TG 18:1_26:0

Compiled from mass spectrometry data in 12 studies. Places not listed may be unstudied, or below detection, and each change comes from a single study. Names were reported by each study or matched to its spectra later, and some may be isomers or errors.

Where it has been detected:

- blood plasma (Homo sapiens) | 4 studies
- blood serum (Bos taurus) | 1 study
- blood serum (Homo sapiens) | 1 study
- umbilical cord blood plasma (Homo sapiens) | 1 study
- MCF-7 cells (Homo sapiens) | 1 study
- T-47D cells (Homo sapiens) | 1 study
- A549 cells (Homo sapiens) | 1 study
- blood plasma (Mus musculus) | 1 study
- liver (Mus musculus) | 1 study

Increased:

- plasma of mice bearing A375 human melanoma xenografts | long-chain triglyceride ketogenic diet vs control diet | 7.5× (n=11)
- plasma of mice bearing A375 human melanoma xenografts | LCT-MCT ketogenic diet vs control diet | 96× (n=10)
- plasma of mice bearing WM3000 human melanoma xenografts | long-chain triglyceride ketogenic diet vs control diet | 19× (n=12)
- plasma of mice bearing WM3000 human melanoma xenografts | LCT-MCT ketogenic diet vs control diet | 350× (n=12); this study has 3 more such comparisons
- bone marrow-derived macrophages from male C57BL/6J mice | TLR4 ligand (48 h) vs no ligand, both preloaded with acetylated LDL | quantified only in TLR4 + AcLDL (n=4)
- bone marrow-derived macrophages from male C57BL/6J mice | TLR7 ligand (48 h) vs no ligand, both preloaded with acetylated LDL | quantified only in TLR7 + AcLDL (n=4)

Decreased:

- liver of adult male mice | chronic 10% CCl4 vs olive oil control | 1.6× (n=6)